Mus musculus Ptpdc1 – Protein tyrosine phosphatase domain-containing protein 1

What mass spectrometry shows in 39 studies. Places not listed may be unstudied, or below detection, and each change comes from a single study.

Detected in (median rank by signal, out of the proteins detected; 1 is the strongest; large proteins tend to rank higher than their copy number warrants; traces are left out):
  primary neurons	#880 of 9200 (1 study)
  round spermatids	#1400 of 6100 (2 studies, 990 to 1900)
  testis	#1700 of 5900 (5 studies, 1600 to 5900)
  sciatic nerve	#2200 of 5500 (6 studies, 1100 to 3100)
  dorsal root ganglion	#3400 of 7900 (3 studies, 1800 to 5000)
  hypothalamus	#3600 of 6700 (4 studies, 1300 to 4500)
  thalamus	#4200 of 8800 (1 study)
  podocytes	#3900 of 7400 (1 study)
  C2C12 cells	#3900 of 7200 (1 study)
  striatum	#4600 of 8800 (1 study)
  hippocampus	#4300 of 7900 (2 studies, 3600 to 5100)
  brain	#4900 of 8900 (4 studies, 3900 to 5600)
  spermatocytes	#4500 of 7000 (1 study)
  forebrain	#4800 of 7600 (1 study)
  spermatogonia	#4900 of 7300 (1 study)
  hippocampal neurons	#5500 of 8000 (1 study)
  cerebral cortex	#5800 of 8600 (1 study)
  cortical neurons	#5900 of 8600 (1 study)
  kidney glomerulus	#6100 of 8800 (1 study)
  kidney	#7000 of 11000 (1 study)

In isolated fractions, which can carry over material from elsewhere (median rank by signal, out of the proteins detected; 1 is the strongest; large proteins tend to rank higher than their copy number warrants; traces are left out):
  brain and spinal cord, myelin	#670 of 4400 (1 study)

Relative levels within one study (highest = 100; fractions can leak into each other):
  sciatic nerve 100, dorsal root ganglion 34, dorsal spinal cord 33

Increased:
  sorted male germ cells from mouse testis; zygotene vs leptotene spermatocytes: 2.7× (n=3)

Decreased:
  mouse embryonic stem cell-derived gastruloids; 48 h vs 0 h: quantified only in 0 h (n=3)
  mouse embryonic stem cell-derived gastruloids; 72 h vs 0 h: quantified only in 0 h (n=3)
  sciatic nerve of C57BL/6J mice; 14-week-old vs 4-week-old females: 2× (n=3)
  sciatic nerve of 4-week-old male mice; spared nerve injury vs sham surgery, 14 days after: 1.6× (n=6)
  testis of six-week-old male C57 mice; NHWD870 (4 mg/kg, 3 weeks) vs untreated: 1.5× (n=3)

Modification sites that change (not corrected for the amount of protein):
  S392 phosphorylation (Q6NZK8): cultured hippocampal neurons from mouse embryos (DIV21); high KCl (56 mM, 5 min) vs low KCl (5.6 mM, 5 min): 1.6× higher (n=4)